Title: RAS p21 protein activator 3 (RASA3) in Sus scrofa

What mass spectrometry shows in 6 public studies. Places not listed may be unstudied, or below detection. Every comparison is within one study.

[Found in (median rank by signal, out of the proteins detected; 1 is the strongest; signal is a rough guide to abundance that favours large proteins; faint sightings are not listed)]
blood plasma	rank 570 of 1000 (1 study)
lung	rank 1600 of 2800 (2 studies, 600 to 2500)
peripheral blood mononuclear cells	rank 1800 of 2800 (1 study)
lung	rank 3600 of 6100 (1 study)
pancreas	rank 4000 of 6000 (1 study)